## Oryza sativa Os06g0179000 (Os06g0179000 protein)

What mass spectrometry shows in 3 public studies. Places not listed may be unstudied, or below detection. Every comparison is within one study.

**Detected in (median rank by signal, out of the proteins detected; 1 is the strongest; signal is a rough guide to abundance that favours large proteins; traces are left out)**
shoot; #980 of 4300 (1 study)
shoot (Oryza sativa with Rhizoctonia solani); #1000 of 4300 (1 study)
seedling; #2400 of 4200 (1 study)
leaf; #3700 of 7500 (1 study)

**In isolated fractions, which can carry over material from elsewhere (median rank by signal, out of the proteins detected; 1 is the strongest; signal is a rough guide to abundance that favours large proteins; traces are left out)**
shoot, extracellular vesicles; #950 of 3900 (1 study)
shoot, extracellular vesicles (Oryza sativa with Rhizoctonia solani); #960 of 3300 (1 study)